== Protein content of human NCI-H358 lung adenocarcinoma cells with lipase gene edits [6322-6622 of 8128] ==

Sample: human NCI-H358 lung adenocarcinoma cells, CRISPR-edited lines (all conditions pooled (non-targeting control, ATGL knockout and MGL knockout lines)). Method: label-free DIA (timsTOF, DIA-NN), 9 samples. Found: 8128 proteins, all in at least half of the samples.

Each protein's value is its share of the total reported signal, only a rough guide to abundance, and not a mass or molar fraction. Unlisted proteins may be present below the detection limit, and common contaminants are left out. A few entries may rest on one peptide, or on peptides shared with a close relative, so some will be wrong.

AGR3 (Anterior gradient protein 3): 11 ppm; LOXL2 (Lysyl oxidase homolog 2): 11 ppm; GPAT4 (Glycerol-3-phosphate acyltransferase 4): 11 ppm; MAPRE2 (Microtubule-associated protein RP/EB family member 2): 11 ppm; SH2D3A (SH2 domain-containing protein 3A): 11 ppm; POGLUT2 (Protein O-glucosyltransferase 2): 11 ppm; SLC7A14 (Solute carrier family 7 member 14): 11 ppm; KBTBD2 (Kelch repeat and BTB domain-containing protein 2): 11 ppm; ACBD7 (Acyl-CoA-binding domain-containing protein 7): 11 ppm; MYSM1 (Deubiquitinase MYSM1): 11 ppm; DHTKD1 (2-oxoadipate dehydrogenase complex component E1): 11 ppm; CENPS (Centromere protein S): 11 ppm; KLHL11 (Kelch-like protein 11): 11 ppm; RILPL1 (RILP-like protein 1): 11 ppm; SYK (Tyrosine-protein kinase SYK): 11 ppm; MRNIP (MRN complex-interacting protein): 10 ppm; C9orf40 (Uncharacterized protein C9orf40): 10 ppm; TRUB2 (Pseudouridylate synthase TRUB2, mitochondrial): 10 ppm; SIRT7 (NAD-dependent protein deacetylase sirtuin-7): 10 ppm; CNTN1 (Contactin-1): 10 ppm; CDKN1A (Cyclin-dependent kinase inhibitor 1): 10 ppm; PLEKHF1 (Pleckstrin homology domain-containing family F member 1): 10 ppm; SMAD2 (Mothers against decapentaplegic homolog 2): 10 ppm; AP4E1 (AP-4 complex subunit epsilon-1): 10 ppm; HAL (Histidine ammonia-lyase): 10 ppm.
FLCN (Folliculin): 10 ppm; CELSR1 (Cadherin EGF LAG seven-pass G-type receptor 1): 10 ppm; PNPLA6 (Patatin-like phospholipase domain-containing protein 6): 10 ppm; MIER3 (Mesoderm induction early response protein 3): 10 ppm; SULT1A1 (Sulfotransferase 1A1): 10 ppm; PHF19 (PHD finger protein 19): 10 ppm; LIMD1 (LIM domain-containing protein 1): 10 ppm; BRMS1L (Breast cancer metastasis-suppressor 1-like protein): 10 ppm; SNAPC1 (snRNA-activating protein complex subunit 1): 10 ppm; METTL17 (Ribosome assembly protein METTL17, mitochondrial): 10 ppm; SLC26A6 (Solute carrier family 26 member 6): 10 ppm; BAZ2B (Bromodomain adjacent to zinc finger domain protein 2B): 10 ppm; TMEM67 (Meckelin): 10 ppm; NRSN2 (Neurensin-2): 10 ppm; TRMT2B (tRNA (uracil-5-)-methyltransferase homolog B): 10 ppm; NQO2 (Ribosyldihydronicotinamide dehydrogenase [quinone]): 10 ppm; ARNT (Aryl hydrocarbon receptor nuclear translocator): 10 ppm; PIMREG (Protein PIMREG): 10 ppm; FBRS (Probable fibrosin-1): 10 ppm; FAM234A (Protein FAM234A): 10 ppm; PLA2G15 (Lysosomal phospholipase A and acyltransferase): 10 ppm; ALG10/ALG10B (Dol-P-Glc:Glc(2)Man(9)GlcNAc(2)-PP-Dol alpha-1,2-glucosyltransferase): 10 ppm; DMAC1 (Distal membrane-arm assembly complex protein 1): 10 ppm; VCAN (Versican core protein): 10 ppm; NDRG4 (Protein NDRG4): 10 ppm.
ACAA2 (3-ketoacyl-CoA thiolase, mitochondrial): 10 ppm; RCOR3 (REST corepressor 3): 10 ppm; CDH6 (Cadherin-6): 10 ppm; PHF20L1 (PHD finger protein 20-like protein 1): 10 ppm; TAF9B (Transcription initiation factor TFIID subunit 9B): 10 ppm; SEMA3C (Semaphorin-3C): 10 ppm; ACAD10 (Acyl-CoA dehydrogenase family member 10): 10 ppm; KDM2B (Lysine-specific demethylase 2B): 10 ppm; NUDT22 (Uridine diphosphate glucose pyrophosphatase NUDT22): 10 ppm; BRMS1 (Breast cancer metastasis-suppressor 1): 10 ppm; ECHDC3 (Enoyl-CoA hydratase domain-containing protein 3, mitochondrial): 10 ppm; DMAC2 (Distal membrane-arm assembly complex protein 2): 10 ppm; GNA15 (Guanine nucleotide-binding protein subunit alpha-15): 10 ppm; STC2 (Stanniocalcin-2): 10 ppm; MINDY1 (Ubiquitin carboxyl-terminal hydrolase MINDY-1): 10 ppm; TNIK (TRAF2 and NCK-interacting protein kinase): 10 ppm; PACS2 (Phosphofurin acidic cluster sorting protein 2): 10 ppm; CDKN3 (Cyclin-dependent kinase inhibitor 3): 10 ppm; CBLC (E3 ubiquitin-protein ligase CBL-C): 10 ppm; RWDD2B (RWD domain-containing protein 2B): 10 ppm; RNF10 (E3 ubiquitin-protein ligase RNF10): 10 ppm; PLAT (Tissue-type plasminogen activator): 10 ppm; CDAN1 (Codanin-1): 10 ppm; SNX30 (Sorting nexin-30): 10 ppm; ZNF143 (Zinc finger protein 143): 10 ppm.
ARHGEF38 (Rho guanine nucleotide exchange factor 38): 10 ppm; ANKRD54 (Ankyrin repeat domain-containing protein 54): 10 ppm; LMBR1L/LMBR1 (Protein LMBR1L): 10 ppm; F13A1 (Coagulation factor XIII A chain): 10 ppm; TGFB1I1 (Transforming growth factor beta-1-induced transcript 1 protein): 10 ppm; ACOT11 (Acyl-coenzyme A thioesterase 11): 10 ppm; TMEM238 (Transmembrane protein 238): 10 ppm; TRIM32 (E3 ubiquitin-protein ligase TRIM32): 10 ppm; RAB20 (Ras-related protein Rab-20): 10 ppm; SNX24 (Sorting nexin-24): 10 ppm; TPRN (Taperin): 10 ppm; C2CD5 (C2 domain-containing protein 5): 10 ppm; PYROXD1 (Pyridine nucleotide-disulfide oxidoreductase domain-containing protein 1): 10 ppm; RANBP10 (Ran-binding protein 10): 10 ppm; ACP2 (Lysosomal acid phosphatase): 10 ppm; IRS2 (Insulin receptor substrate 2): 10 ppm; CMC4 (Cx9C motif-containing protein 4): 10 ppm; ARL6 (ADP-ribosylation factor-like protein 6): 10 ppm; RANGRF (Ran guanine nucleotide release factor): 10 ppm; ELAVL2 (ELAV-like protein 2): 10 ppm; SLC9A6 (Sodium/hydrogen exchanger 6): 10 ppm; LRRC8E (Volume-regulated anion channel subunit LRRC8E): 10 ppm; COQ9 (Ubiquinone biosynthesis protein COQ9, mitochondrial): 10 ppm; AGGF1 (Angiogenic factor with G patch and FHA domains 1): 10 ppm; TUFT1 (Tuftelin): 10 ppm.
MMAA (Methylmalonic aciduria type A protein, mitochondrial): 10 ppm; CALCOCO2 (Calcium-binding and coiled-coil domain-containing protein 2): 10 ppm; CASP9 (Caspase-9): 10 ppm; ANKRD40 (Ankyrin repeat domain-containing protein 40): 10 ppm; SPTB (Spectrin beta chain, erythrocytic): 10 ppm; RAPGEF2 (Rap guanine nucleotide exchange factor 2): 10 ppm; IGSF8 (Immunoglobulin superfamily member 8): 10 ppm; NUDT4B (Diphosphoinositol polyphosphate phosphohydrolase NUDT4B): 10 ppm; EIF2AK1 (Eukaryotic translation initiation factor 2-alpha kinase 1): 10 ppm; TMCO4 (Transmembrane and coiled-coil domain-containing protein 4): 10 ppm; PAG1 (Phosphoprotein associated with glycosphingolipid-enriched microdomains 1): 10 ppm; TRIM3 (Tripartite motif-containing protein 3): 10 ppm; STN1 (CST complex subunit STN1): 10 ppm; TCF7L2 (Transcription factor 7-like 2): 10 ppm; USP42 (Ubiquitin carboxyl-terminal hydrolase 42): 10 ppm; GGA2 (ADP-ribosylation factor-binding protein GGA2): 10 ppm; FAM8A1 (Protein FAM8A1): 10 ppm; MOB3A (MOB kinase activator 3A): 10 ppm; ARID5B (AT-rich interactive domain-containing protein 5B): 10 ppm; LPIN1 (Phosphatidate phosphatase LPIN1): 10 ppm; REXO1 (RNA exonuclease 1 homolog): 10 ppm; TIGAR (Fructose-2,6-bisphosphatase TIGAR): 10 ppm; PHF21A (PHD finger protein 21A): 10 ppm; BANP (Protein BANP): 10 ppm; DHRS3 (Short-chain dehydrogenase/reductase 3): 10 ppm.
DFFB (DNA fragmentation factor subunit beta): 10 ppm; KITLG (Kit ligand): 10 ppm; CNIH1 (Protein cornichon homolog 1): 10 ppm; DALRD3 (DALR anticodon-binding domain-containing protein 3): 10 ppm; NOMO2 (BOS complex subunit NOMO2): 10 ppm; ATP11B (Phospholipid-transporting ATPase IF): 10 ppm; DICER1 (Endoribonuclease Dicer): 10 ppm; DYRK1A (Dual specificity tyrosine-phosphorylation-regulated kinase 1A): 10 ppm; PLCD3 (1-phosphatidylinositol 4,5-bisphosphate phosphodiesterase delta-3): 10 ppm; BTN2A1 (Butyrophilin subfamily 2 member A1): 10 ppm; NET1 (Neuroepithelial cell-transforming gene 1 protein): 10 ppm; MTSS2 (Protein MTSS 2): 10 ppm; KATNBL1 (KATNB1-like protein 1): 10 ppm; HMOX1 (Heme oxygenase 1): 10 ppm; RAD54L2 (Helicase ARIP4): 10 ppm; IQSEC2 (IQ motif and SEC7 domain-containing protein 2): 10 ppm; TMEM131 (Transmembrane protein 131): 10 ppm; SLC35A3 (UDP-N-acetylglucosamine transporter): 10 ppm; NDE1 (Nuclear distribution protein nudE homolog 1): 9.9 ppm; FAM20B (Glycosaminoglycan xylosylkinase): 9.9 ppm; VPS13D (Intermembrane lipid transfer protein VPS13D): 9.9 ppm; PDSS1 (All trans-polyprenyl-diphosphate synthase PDSS1): 9.9 ppm; NCALD (Neurocalcin-delta): 9.9 ppm; BLTP2 (Bridge-like lipid transfer protein family member 2): 9.9 ppm; COMMD7 (COMM domain-containing protein 7): 9.9 ppm.
PLD2 (Phospholipase D2): 9.9 ppm; CCDC106 (Coiled-coil domain-containing protein 106): 9.9 ppm; TAF1 (Transcription initiation factor TFIID subunit 1): 9.9 ppm; MAD2L1BP (MAD2L1-binding protein): 9.9 ppm; JMJD8 (JmjC domain-containing protein 8): 9.9 ppm; YJU2 (Splicing factor YJU2): 9.9 ppm; TAMM41 (Phosphatidate cytidylyltransferase, mitochondrial): 9.9 ppm; ITSN1 (Intersectin-1): 9.9 ppm; TAF10 (Transcription initiation factor TFIID subunit 10): 9.9 ppm; SH3RF1 (E3 ubiquitin-protein ligase SH3RF1): 9.9 ppm; ZNF580 (Zinc finger protein 580): 9.9 ppm; PET100 (Protein PET100 homolog, mitochondrial): 9.9 ppm; AMD1 (S-adenosylmethionine decarboxylase proenzyme): 9.9 ppm; KLHL7 (Kelch-like protein 7): 9.9 ppm; CRYBG2 (Beta/gamma crystallin domain-containing protein 2): 9.8 ppm; ENKD1 (Enkurin domain-containing protein 1): 9.8 ppm; CCN2 (CCN family member 2): 9.8 ppm; SLC25A46 (Mitochondrial outer membrane protein SLC25A46): 9.8 ppm; SIK3 (Serine/threonine-protein kinase SIK3): 9.8 ppm; NKTR (NK-tumor recognition protein): 9.8 ppm; NRDE2 (Nuclear exosome regulator NRDE2): 9.8 ppm; DGLUCY (D-glutamate cyclase, mitochondrial): 9.8 ppm; DDX60L (Probable ATP-dependent RNA helicase DDX60-like): 9.8 ppm; CENPV (Centromere protein V): 9.8 ppm; ABHD4 ((Lyso)-N-acylphosphatidylethanolamine lipase): 9.8 ppm.
NBR1 (Next to BRCA1 gene 1 protein): 9.8 ppm; NFX1 (Transcriptional repressor NF-X1): 9.8 ppm; ZNF524 (Zinc finger protein 524): 9.8 ppm; FARP1 (FERM, ARHGEF and pleckstrin domain-containing protein 1): 9.8 ppm; ZBTB7B (Zinc finger and BTB domain-containing protein 7B): 9.8 ppm; KLHDC3 (Kelch domain-containing protein 3): 9.8 ppm; MAZ (Myc-associated zinc finger protein): 9.8 ppm; CAMKMT (Calmodulin-lysine N-methyltransferase): 9.8 ppm; MUS81 (Structure-specific endonuclease subunit MUS81): 9.8 ppm; FAM76A (Protein FAM76A): 9.7 ppm; DAPK3 (Death-associated protein kinase 3): 9.7 ppm; WDR37 (WD repeat-containing protein 37): 9.7 ppm; ELL2 (RNA polymerase II elongation factor ELL2): 9.7 ppm; ZNFX1 (NFX1-type zinc finger-containing protein 1): 9.7 ppm; TMEM9B (Transmembrane protein 9B): 9.7 ppm; NUDT12 (NAD-capped RNA hydrolase NUDT12): 9.7 ppm; NAAA (N-acylethanolamine-hydrolyzing acid amidase): 9.7 ppm; PRR14L (Protein PRR14L): 9.7 ppm; SLU7 (Pre-mRNA-splicing factor SLU7): 9.7 ppm; WDR83 (WD repeat domain-containing protein 83): 9.7 ppm; ADA (Adenosine deaminase): 9.7 ppm; EPB41L5 (Band 4.1-like protein 5): 9.7 ppm; EEF1AKMT2 (EEF1A lysine methyltransferase 2): 9.7 ppm; KIF16B (Kinesin-like protein KIF16B): 9.7 ppm; PIK3C2B (Phosphatidylinositol 4-phosphate 3-kinase C2 domain-containing subunit beta): 9.7 ppm.
KNL1 (Outer kinetochore KNL1 complex subunit KNL1): 9.6 ppm; S100PBP (S100P-binding protein): 9.6 ppm; GTF2H1 (General transcription factor IIH subunit 1): 9.6 ppm; ETV3 (ETS translocation variant 3): 9.6 ppm; CDCA3 (Cell division cycle-associated protein 3): 9.6 ppm; NAA38 (N-alpha-acetyltransferase 38, NatC auxiliary subunit): 9.6 ppm; DDHD1 (Phospholipase DDHD1): 9.6 ppm; SIVA1 (Apoptosis regulatory protein Siva): 9.6 ppm; ADAT1 (tRNA-specific adenosine deaminase 1): 9.6 ppm; UBN2 (Ubinuclein-2): 9.6 ppm; TSEN2 (tRNA-splicing endonuclease subunit Sen2): 9.6 ppm; ZER1 (Protein zer-1 homolog): 9.6 ppm; ORC1 (Origin recognition complex subunit 1): 9.6 ppm; PRODH (Proline dehydrogenase 1, mitochondrial): 9.6 ppm; GSDME (Gasdermin-E): 9.6 ppm; PRADC1 (Protease-associated domain-containing protein 1): 9.6 ppm; CCDC85B (Coiled-coil domain-containing protein 85B): 9.6 ppm; SLC25A15 (Mitochondrial ornithine transporter 1): 9.6 ppm; GBP1 (Guanylate-binding protein 1): 9.6 ppm; SLC35F6 (Solute carrier family 35 member F6): 9.6 ppm; WDR62 (WD repeat-containing protein 62): 9.6 ppm; YPEL5 (Protein yippee-like 5): 9.6 ppm; SLC12A9 (Solute carrier family 12 member 9): 9.5 ppm; UBE2B (Ubiquitin-conjugating enzyme E2 B): 9.5 ppm; USP18 (Ubl carboxyl-terminal hydrolase 18): 9.5 ppm.
OMA1 (Metalloendopeptidase OMA1, mitochondrial): 9.5 ppm; ATAD2B (ATPase family AAA domain-containing protein 2B): 9.5 ppm; SETDB1 (Histone-lysine N-methyltransferase SETDB1): 9.5 ppm; STXBP5 (Syntaxin-binding protein 5): 9.5 ppm; SNAPC2 (snRNA-activating protein complex subunit 2): 9.5 ppm; LY6K (Lymphocyte antigen 6K): 9.5 ppm; LSM5 (U6 snRNA-associated Sm-like protein LSm5): 9.5 ppm; UQCC4 (Ubiquinol-cytochrome c reductase complex assembly factor 4): 9.5 ppm; ITGB3BP (Centromere protein R): 9.5 ppm; PLEKHA6 (Pleckstrin homology domain-containing family A member 6): 9.5 ppm; CDK2AP1 (Cyclin-dependent kinase 2-associated protein 1): 9.5 ppm; RMND1 (Required for meiotic nuclear division protein 1 homolog): 9.5 ppm; IPO13 (Importin-13): 9.5 ppm; CDC6 (Cell division control protein 6 homolog): 9.5 ppm; TENM3 (Teneurin-3): 9.5 ppm; RAD17 (Cell cycle checkpoint protein RAD17): 9.5 ppm; FABP6 (Gastrotropin): 9.5 ppm; TMCC1 (Transmembrane and coiled-coil domains protein 1): 9.5 ppm; HUS1 (Checkpoint protein HUS1): 9.5 ppm; ROGDI (Protein rogdi homolog): 9.5 ppm; VPS8 (Vacuolar protein sorting-associated protein 8 homolog): 9.5 ppm; PROSER2 (Proline and serine-rich protein 2): 9.4 ppm; NAALADL2 (Inactive N-acetylated-alpha-linked acidic dipeptidase-like protein 2): 9.4 ppm; LGALSL (Galectin-related protein): 9.4 ppm; FGD6 (FYVE, RhoGEF and PH domain-containing protein 6): 9.4 ppm.
MAPKAP1 (Target of rapamycin complex 2 subunit MAPKAP1): 9.4 ppm; PRXL2C (Peroxiredoxin-like 2C): 9.4 ppm; HS6ST2 (Heparan-sulfate 6-O-sulfotransferase 2): 9.4 ppm; FZD7 (Frizzled-7): 9.4 ppm; PJA2 (E3 ubiquitin-protein ligase Praja-2): 9.4 ppm; SLC38A1 (Sodium-coupled neutral amino acid symporter 1): 9.4 ppm; SUPT20H (Transcription factor SPT20 homolog): 9.4 ppm; AMIGO2 (Amphoterin-induced protein 2): 9.4 ppm; SEZ6L2 (Seizure 6-like protein 2): 9.4 ppm; TGIF1 (Homeobox protein TGIF1): 9.4 ppm; SAMD4B (Protein Smaug homolog 2): 9.4 ppm; ING3 (Inhibitor of growth protein 3): 9.4 ppm; CTDSPL (CTD small phosphatase-like protein): 9.4 ppm; FAM83A (Protein FAM83A): 9.4 ppm; HOMEZ (Homeobox and leucine zipper protein Homez): 9.3 ppm; CLN8 (Protein CLN8): 9.3 ppm; RBM4B (RNA-binding protein 4B): 9.3 ppm; ANKRD46 (Ankyrin repeat domain-containing protein 46): 9.3 ppm; POFUT2 (GDP-fucose protein O-fucosyltransferase 2): 9.3 ppm; APOBEC3F (DNA dC->dU-editing enzyme APOBEC-3F): 9.3 ppm; FOXA1 (Hepatocyte nuclear factor 3-alpha): 9.3 ppm; MBTPS1 (Membrane-bound transcription factor site-1 protease): 9.3 ppm; XPA (DNA repair protein complementing XP-A cells): 9.3 ppm; TGFBR1 (TGF-beta receptor type-1): 9.3 ppm; DENND2D (DENN domain-containing protein 2D): 9.3 ppm.
HABP2 (Factor VII-activating protease): 9.3 ppm; SCNM1 (Sodium channel modifier 1): 9.3 ppm; SOWAHB (Ankyrin repeat domain-containing protein SOWAHB): 9.3 ppm; GPATCH8 (G patch domain-containing protein 8): 9.3 ppm; CPEB2 (Cytoplasmic polyadenylation element-binding protein 2): 9.3 ppm; INTS6L (Integrator complex subunit 6-like): 9.3 ppm; PLEK2 (Pleckstrin-2): 9.3 ppm; CLEC16A (Protein CLEC16A): 9.3 ppm; YAE1 (Protein YAE1 homolog): 9.2 ppm; RMC1 (Regulator of MON1-CCZ1 complex): 9.2 ppm; NSD1 (Histone-lysine N-methyltransferase, H3 lysine-36 specific): 9.2 ppm; XYLB (Xylulose kinase): 9.2 ppm; CCDC90B (Coiled-coil domain-containing protein 90B, mitochondrial): 9.2 ppm; ZNF525 (Zinc finger protein 525): 9.2 ppm; GTF2H3 (General transcription factor IIH subunit 3): 9.2 ppm; SUMO3 (Small ubiquitin-related modifier 3): 9.2 ppm; RND3 (Rho-related GTP-binding protein RhoE): 9.2 ppm; SPA17 (Sperm surface protein Sp17): 9.2 ppm; FASTKD1 (FAST kinase domain-containing protein 1, mitochondrial): 9.2 ppm; ARHGEF19 (Rho guanine nucleotide exchange factor 19): 9.2 ppm; EPC2 (Enhancer of polycomb homolog 2): 9.2 ppm; FBXO42 (F-box only protein 42): 9.2 ppm; ADAP1 (Arf-GAP with dual PH domain-containing protein 1): 9.2 ppm; MAFF (Transcription factor MafF): 9.2 ppm; TOR2A (Torsin-2A): 9.2 ppm.
SLC25A44 (Solute carrier family 25 member 44): 9.2 ppm.